usp14 Ubiquitin carboxyl-terminal hydrolase, Xenopus tropicalis

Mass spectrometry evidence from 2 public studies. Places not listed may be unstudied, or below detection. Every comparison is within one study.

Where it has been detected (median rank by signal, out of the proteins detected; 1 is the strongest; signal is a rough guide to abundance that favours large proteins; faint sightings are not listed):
- embryo; rank 480 of 1900 (1 study)
- toe tip with claw; rank 1100 of 2100 (1 study)
- toe tip; rank 1400 of 2300 (1 study)
- back skin; rank 1300 of 2100 (1 study)